Title: ATP-dependent 6-phosphofructokinase, muscle type (PFKM) in Homo sapiens (entries 1 to 264 of 1058)

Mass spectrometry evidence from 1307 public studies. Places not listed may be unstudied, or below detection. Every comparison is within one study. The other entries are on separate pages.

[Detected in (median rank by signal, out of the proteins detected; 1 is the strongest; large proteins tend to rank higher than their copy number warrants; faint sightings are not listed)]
A549-ACE2 cells (Homo sapiens with Severe acute respiratory syndrome-related coronavirus) [rank 61 of 5700 (1 study)]
soleus muscle [rank 59 of 4700 (2 studies, 54 to 64)]
LPS141 cells [rank 110 of 8200 (1 study)]
type 2 skeletal muscle fibers [rank 58 of 1900 (1 study)]
myocardium [rank 75 of 2800 (1 study)]
skeletal muscle [rank 67 of 2100 (17 studies, middle half 58 to 90)]
right atrium [rank 110 of 5200 (2 studies, 110 to 120)]
Purkinje cells [rank 91 of 3400 (1 study)]
entorhinal cortex [rank 110 of 4800 (1 study)]
CA1 region of hippocampus [rank 120 of 5300 (1 study)]
premotor cortex [rank 100 of 3700 (1 study)]
muscle-tendon tissue [rank 95 of 3000 (1 study)]
left atrium [rank 130 of 5300 (1 study)]
left ventricle [rank 130 of 5000 (5 studies, 60 to 250)]
type 1 skeletal muscle fibers [rank 82 of 1900 (1 study)]
heart left ventricle [rank 120 of 4000 (4 studies, 89 to 140)]
stem cell-derived cardiomyocyte aggregates [rank 120 of 4000 (1 study)]
skeletal muscle fibers [rank 91 of 2200 (7 studies, 52 to 400)]
retina [rank 130 of 4100 (2 studies, 74 to 190)]
K029A cells [rank 170 of 6600 (1 study)]
perirhinal cortex [rank 150 of 4900 (1 study)]
iris [rank 130 of 2800 (1 study)]
iPSC-derived neuronal cells [rank 220 of 7600 (1 study)]
olfactory bulb [rank 140 of 3000 (2 studies, 140 to 150)]
TT cells [rank 260 of 8100 (1 study)]
left ventricle myocardium [rank 150 of 2700 (2 studies)]
cortical organoids [rank 200 of 4800 (5 studies, 140 to 720)]
cerebral cortex [rank 220 of 5500 (5 studies, 200 to 460)]
cerebellum [rank 180 of 3700 (5 studies, 140 to 490)]
left atrial appendage [rank 140 of 2200 (1 study)]
brainstem [rank 200 of 4000 (1 study)]
differentiated neural progenitor cells [rank 240 of 5900 (1 study)]
pluripotent stem cell-derived neurons [rank 210 of 4100 (1 study)]
1321N1 cells [rank 340 of 11000 (1 study)]
LM3 cells [rank 240 of 5300 (1 study)]
RS4;11 cells [rank 250 of 5800 (1 study)]
GSC456 glioblastoma stem cells [rank 280 of 7000 (1 study)]
frontal cortex [rank 200 of 3500 (6 studies, 160 to 370)]
hippocampus [rank 220 of 4100 (4 studies, 110 to 290)]
sensorimotor cortex [rank 200 of 3200 (1 study)]
brain [rank 230 of 4300 (6 studies, 68 to 480)]
dorsolateral prefrontal cortex [rank 190 of 2800 (1 study)]
right ventricle myocardium [rank 190 of 2600 (1 study)]
bronchial epithelial cells (Homo sapiens with Severe acute respiratory syndrome-related coronavirus) [rank 270 of 5400 (1 study)]
NALM-6 cells [rank 340 of 8100 (1 study)]
gastric tumor tissue immune cells [rank 150 of 1600 (1 study)]
middle temporal gyrus [rank 210 of 3200 (1 study)]
KM12L4a cells [rank 280 of 5600 (1 study)]
bronchial epithelial cells (Homo sapiens with Severe acute respiratory syndrome coronavirus 2) [rank 280 of 5400 (1 study)]
temporal cortex [rank 260 of 4800 (2 studies, 230 to 300)]
UPMD2 cells [rank 220 of 3200 (1 study)]
substantia nigra [rank 230 of 3200 (4 studies, 120 to 320)]
heart [rank 200 of 2400 (6 studies, 76 to 320)]
NCI-H929 cells [rank 380 of 8500 (1 study)]
NB1 cells [rank 370 of 8300 (2 studies, 160 to 590)]
interventricular septum [rank 300 of 5400 (1 study)]
glioblastoma tumor [rank 230 of 3100 (1 study)]
adrenal gland [rank 330 of 6300 (3 studies, 230 to 990)]
iPSC-derived neural cells [rank 390 of 8300 (1 study)]
right atrial appendage [rank 270 of 3900 (1 study)]
Ewing sarcoma cells [rank 390 of 7300 (1 study)]
D283 Med cells [rank 450 of 9600 (1 study)]
prefrontal cortex [rank 190 of 1600 (3 studies, 66 to 210)]
gastric tumor stroma [rank 190 of 1500 (1 study)]
92-1 cells [rank 260 of 2900 (1 study)]
kidney tubules [rank 340 of 5000 (1 study)]
SK-N-BE(2) cells [rank 390 of 6600 (2 studies, 370 to 420)]
SET-2 cells [rank 380 of 5900 (1 study)]
cultured cancer cells [rank 460 of 8300 (1 study)]
UPMM2 cells [rank 270 of 3000 (1 study)]
skeletal muscle interstitial fluid [rank 98 of 380 (1 study)]
high-grade glioma [rank 300 of 3500 (2 studies, 100 to 490)]
SEM cells [rank 460 of 8100 (1 study)]
medulloblastoma [rank 450 of 7700 (2 studies, 440 to 450)]
medulloblastoma tumor [rank 470 of 8300 (1 study)]
midbrain organoids [rank 340 of 4400 (2 studies, 320 to 360)]
HFFF2 cells (Homo sapiens with Human betaherpesvirus 5) [rank 430 of 6800 (1 study)]
iPSC-derived cardiac cells [rank 440 of 6800 (1 study)]
HCCLM3 cells [rank 400 of 5800 (1 study)]
dentate gyrus [rank 370 of 4900 (1 study)]
UPMM3 cells [rank 300 of 3200 (1 study)]
white matter [rank 240 of 2000 (6 studies, 100 to 340)]
LS1034 cells [rank 490 of 7900 (1 study)]
Ewing sarcoma xenograft tumors (Homo sapiens with Mus musculus) [rank 410 of 5600 (1 study)]
iPSC-derived astrocytes (Homo sapiens with JC polyomavirus) [rank 480 of 7600 (1 study)]
iPSC-derived neurons [rank 460 of 6800 (6 studies, 180 to 1500)]
COR-L24 cells [rank 520 of 8500 (1 study)]
SK-MEL-28 cells [rank 470 of 7000 (2 studies, 450 to 490)]
VCaP cells [rank 450 of 6300 (2 studies, 310 to 590)]
amygdala [rank 240 of 1700 (1 study)]
Huh7 cells (Homo sapiens with MERS coronavirus) [rank 480 of 6900 (1 study)]
Huh7 cells (Homo sapiens with SARS coronavirus) [rank 460 of 6500 (1 study)]
pancreatic β-like cell spheroids [rank 280 of 2400 (1 study)]
MEL202 R625G-DEG cells [rank 520 of 7900 (1 study)]
cerebral organoids [rank 440 of 5400 (9 studies, middle half 290 to 640)]
motor cortex [rank 330 of 3000 (1 study)]
neuroblastoma cells [rank 370 of 3800 (1 study)]
SD-1 cells [rank 460 of 5700 (1 study)]
iPSC-derived cortical neurons [rank 460 of 5500 (2 studies, 220 to 700)]
SH-SY5Y cells [rank 520 of 7100 (15 studies, middle half 470 to 760)]
KCNR cells [rank 580 of 8700 (1 study)]
kidney tubulointerstitium [rank 510 of 6800 (1 study)]
cancer cell lines [rank 520 of 6900 (2 studies, 210 to 830)]
cardiac organoids [rank 450 of 5200 (2 studies, 330 to 570)]
iPSC-derived myoblasts [rank 470 of 5700 (1 study)]
KMS-34 cells [rank 430 of 4700 (1 study)]
iPSC-derived dopaminergic neurons [rank 590 of 8800 (1 study)]
induced neurons [rank 490 of 5900 (5 studies, 240 to 740)]
parietal cortex [rank 390 of 3700 (1 study)]
iPSC-derived cardioids [rank 440 of 4600 (1 study)]
OPM-2 cells [rank 580 of 8100 (1 study)]
occipital cortex [rank 400 of 3800 (1 study)]
SK-N-BE(2) cells (Homo sapiens with Human alphaherpesvirus 3) [rank 500 of 5600 (1 study)]
prostate cancer cells [rank 570 of 7100 (3 studies, 490 to 3000)]
OV81.2 cells [rank 580 of 7200 (1 study)]
cardiac microtissue [rank 390 of 3300 (1 study)]
LS180 cells [rank 720 of 11000 (1 study)]
HEL92.1.7 cells [rank 520 of 5800 (1 study)]
T-ALL cells [rank 600 of 7500 (1 study)]
RKO cells [rank 500 of 5200 (9 studies, middle half 440 to 570)]
ovarian clear cell carcinoma cells [rank 540 of 6100 (1 study)]
MNT-1 cells [rank 540 of 5800 (2 studies, 490 to 580)]
A673 cells [rank 540 of 5900 (2 studies, 370 to 720)]
pancreatic neuroendocrine neoplasm [rank 600 of 7000 (1 study)]
cartilage chondrocytes [rank 400 of 3100 (1 study)]
RD cells (Homo sapiens with Enterovirus A71) [rank 370 of 2600 (1 study)]
osteosarcoma cells [rank 620 of 7100 (1 study)]
RCC4 cells [rank 590 of 6300 (1 study)]
SNU-C5 cells (Homo sapiens with Escherichia coli) [rank 720 of 9100 (1 study)]
paraganglioma [rank 450 of 3500 (1 study)]
thoracic aorta [rank 640 of 6800 (1 study)]
RPMI-8226 cells [rank 540 of 4900 (3 studies, 470 to 750)]
articular chondrocytes [rank 660 of 7200 (1 study)]
SaOS-2 cells [rank 650 of 7000 (1 study)]
MD55A3 cells [rank 680 of 7700 (1 study)]
urothelial cells [rank 680 of 7500 (1 study)]
craniopharyngioma [rank 470 of 3600 (1 study)]
retinal pigment epithelium [rank 660 of 7100 (1 study)]
lentoid bodies [rank 730 of 8700 (1 study)]
SK-N-BE(2)-C cells [rank 540 of 4700 (1 study)]
SNU-C5 cells [rank 710 of 8000 (1 study)]
LNCaP AI cells [rank 650 of 6700 (1 study)]
cultured breast cell line [rank 660 of 6900 (1 study)]
LGG275 astrocytoma cells [rank 580 of 5300 (1 study)]
choroid plexus organoids [rank 630 of 6300 (1 study)]
stem cell-derived cerebral organoids [rank 600 of 5600 (1 study)]
frontal lobe [rank 440 of 3000 (1 study)]
urothelial cells (Homo sapiens with BK polyomavirus) [rank 700 of 7500 (1 study)]
adrenal medulla [rank 400 of 2400 (1 study)]
Mast97 cells [rank 760 of 8700 (1 study)]
KM12SM cells [rank 660 of 6700 (1 study)]
brain organoids (Homo sapiens with Oropouche virus) [rank 590 of 5200 (1 study)]
temporal lobe [rank 510 of 3800 (1 study)]
A549-ACE2 cells [rank 630 of 5700 (3 studies, 64 to 1300)]
double-positive cells [rank 640 of 5800 (1 study)]
neurons [rank 640 of 5800 (1 study)]
brainstem organoids [rank 460 of 3000 (1 study)]
HFFF2 cells [rank 690 of 6700 (1 study)]
EA.hy926 cells [rank 750 of 7900 (2 studies, 650 to 850)]
blood [rank 260 of 950 (3 studies, 230 to 660)]
JJN-3 cells [rank 780 of 8400 (1 study)]
Ramos cells [rank 570 of 4500 (5 studies, 400 to 660)]
anterior lens capsule [rank 630 of 5500 (1 study)]
A549-ACE2 cells (Homo sapiens with Severe acute respiratory syndrome coronavirus 2) [rank 650 of 5700 (3 studies, 61 to 1100)]
SK-MEL-2 cells [rank 770 of 8000 (1 study)]
MAST109 cells [rank 800 of 8700 (1 study)]
colorectal cancer organoids [rank 680 of 6200 (3 studies, 130 to 820)]
QH cells [rank 510 of 3500 (1 study)]
patient-derived glioblastoma cells [rank 550 of 4100 (1 study)]
iPSC-derived podocytes [rank 510 of 3400 (1 study)]
kidney cortex [rank 590 of 4600 (2 studies, 450 to 740)]
KM12C cells [rank 720 of 6800 (1 study)]
RPE1 cells [rank 540 of 3800 (4 studies, 280 to 1300)]
lymphoblastoid cells [rank 530 of 3600 (2 studies)]
mitral valve [rank 480 of 3000 (1 study)]
SK-MEL-147 cells [rank 800 of 8000 (1 study)]
H4 neuroglioma cells [rank 530 of 3500 (1 study)]
MRC-5 cells (Homo sapiens with Simian adenovirus Y25 with Severe acute respiratory syndrome coronavirus 2) [rank 700 of 5900 (1 study)]
trigeminal ganglion [rank 440 of 2300 (1 study)]
SK-BR-3 cells [rank 690 of 5600 (3 studies, 280 to 2100)]
A549-hACE2 cells (Homo sapiens with Severe acute respiratory syndrome coronavirus 2) [rank 770 of 6700 (1 study)]
A549-hACE2 cells [rank 770 of 6700 (1 study)]
IMR-32 cells [rank 530 of 3200 (1 study)]
LNCaP cells [rank 670 of 5000 (8 studies, middle half 540 to 990)]
neural stem cell spheroids [rank 490 of 2600 (1 study)]
hESC-derived organoids [rank 810 of 7200 (1 study)]
Panc 10.05 cells [rank 710 of 5500 (1 study)]
AMO-1 cells [rank 700 of 5300 (1 study)]
A2780 cells [rank 760 of 6100 (4 studies, 510 to 940)]
endothelial cells [rank 640 of 4300 (1 study)]
iPSC-derived cardiomyocytes [rank 660 of 4600 (8 studies, middle half 400 to 1000)]
SCC13 cells [rank 650 of 4400 (1 study)]
SW1463 cells [rank 920 of 8600 (1 study)]
OKF6/TERT1 cells [rank 640 of 4100 (1 study)]
pancreatic cancer cells [rank 780 of 6300 (3 studies, 700 to 1900)]
lens [rank 290 of 880 (2 studies, 290 to 300)]
iPSC-derived midbrain progenitor cells [rank 810 of 6700 (1 study)]
glioma stem cells [rank 830 of 7000 (3 studies, 550 to 1000)]
MFM223 and MDA-MB-231 cells [rank 830 of 6900 (1 study)]
22Rv1 cells [rank 710 of 5100 (8 studies, middle half 600 to 930)]
fibroblasts (Homo sapiens with human cytomegalovirus) [rank 810 of 6600 (1 study)]
PSN1 cells [rank 940 of 8900 (1 study)]
IGROV1 cells [rank 720 of 5200 (1 study)]
brain parenchyma [rank 240 of 570 (1 study)]
JeKo-1 cells [rank 750 of 5500 (1 study)]
BE(2)-C cells [rank 750 of 5400 (2 studies, 650 to 850)]
MDA-MB-231-LM2 cells [rank 760 of 5600 (1 study)]
HD-MB03 cells [rank 670 of 4300 (2 studies, 560 to 780)]
osteoblasts [rank 860 of 7100 (1 study)]
143B cells [rank 690 of 4500 (1 study)]
ACHN cells [rank 600 of 3400 (1 study)]
MCF7 and T47D cells [rank 890 of 7400 (1 study)]
melanoma [rank 880 of 7300 (3 studies, 500 to 1500)]
intervertebral disc [rank 390 of 1400 (1 study)]
LP-1 cells [rank 950 of 8100 (1 study)]
mammary xenograft tumor (Homo sapiens with Mus musculus) [rank 950 of 8100 (1 study)]
liver sinusoidal endothelial cells [rank 880 of 6800 (1 study)]
NCI-H838 cells [rank 600 of 3100 (1 study)]
PC-3 and PC-3M cells [rank 550 of 2600 (1 study)]
femoral artery [rank 650 of 3600 (1 study)]
medulla oblongata [rank 580 of 2900 (1 study)]
meninges [rank 570 of 2800 (2 studies, 120 to 1000)]
HCT116 cells [rank 760 of 4900 (33 studies, middle half 600 to 1100)]
SW1710 cells [rank 540 of 2500 (1 study)]
synovial membrane [rank 900 of 7000 (1 study)]
GP2d cells [rank 850 of 6200 (1 study)]
BxPC-3 cells [rank 630 of 3300 (3 studies, 620 to 1200)]
renal proximal tubular epithelial cells (Homo sapiens with BK polyomavirus) [rank 940 of 7500 (1 study)]
pancreatic islets [rank 740 of 4700 (3 studies, 600 to 2700)]
OCI-Ly1 cells [rank 970 of 7900 (1 study)]
telencephalic organoids [rank 840 of 5900 (1 study)]
renal proximal tubular epithelial cells [rank 960 of 7500 (1 study)]
SiHa cells (Homo sapiens with Human papillomavirus type 16) [rank 690 of 3900 (1 study)]
DAOY cells [rank 850 of 5900 (2 studies, 700 to 1000)]
gingival fibroblasts (Homo sapiens with Human alphaherpesvirus 1) [rank 800 of 5200 (1 study)]
prostate cancer organoids [rank 940 of 7100 (1 study)]
Caco-2 cells [rank 780 of 4900 (6 studies, 380 to 1500)]
A375 cells [rank 850 of 5800 (15 studies, middle half 720 to 1100)]
meningioma [rank 520 of 2100 (1 study)]
HFFF-TERT fibroblasts (Homo sapiens with human cytomegalovirus) [rank 860 of 5800 (1 study)]
Caco-2 cells (Homo sapiens with Severe acute respiratory syndrome coronavirus 2) [rank 800 of 5100 (4 studies, 500 to 1100)]
intestinal epithelial cell monolayers [rank 840 of 5500 (1 study)]
H9 embryonic stem cells [rank 770 of 4600 (1 study)]
HMy2.C1R cells [rank 1000 of 7700 (1 study)]
HBEC3-KT cells [rank 780 of 4600 (1 study)]
SK-N-SH cells (Homo sapiens with Severe acute respiratory syndrome coronavirus 2) [rank 780 of 4600 (1 study)]
testis [rank 720 of 3900 (2 studies, 330 to 1100)]
hTERT RPE-1 cells [rank 980 of 7100 (3 studies, 950 to 1300)]
HFFF-TERT fibroblasts (Homo sapiens with Human betaherpesvirus 5) [rank 980 of 7000 (2 studies, 780 to 1200)]
hippocampal graft (Homo sapiens with Mus musculus) [rank 1000 of 7600 (1 study)]
colon submucosa/wall [rank 640 of 3000 (1 study)]
NIH:OVCAR-3 cells [rank 820 of 4900 (1 study)]
UT-7 cells [rank 900 of 5900 (1 study)]
alveolar type 2 epithelial cells [rank 600 of 2600 (1 study)]
GAMG cells [rank 980 of 7000 (2 studies, 730 to 1200)]
neural stem cells [rank 1100 of 8400 (2 studies, 960 to 1200)]
peripheral nerve [rank 250 of 450 (1 study)]
MRC-5 cells [rank 810 of 4700 (2 studies, 670 to 950)]
HFFF-TERT fibroblasts [rank 980 of 6900 (2 studies, 900 to 1100)]
vestibular schwannoma [rank 270 of 530 (1 study)]
451Lu cells [rank 750 of 4000 (1 study)]
organotypic epidermis [rank 970 of 6700 (1 study)]
cerebellar cortex [rank 460 of 1500 (1 study)]
Ishikawa cells [rank 890 of 5400 (2 studies, 880 to 890)]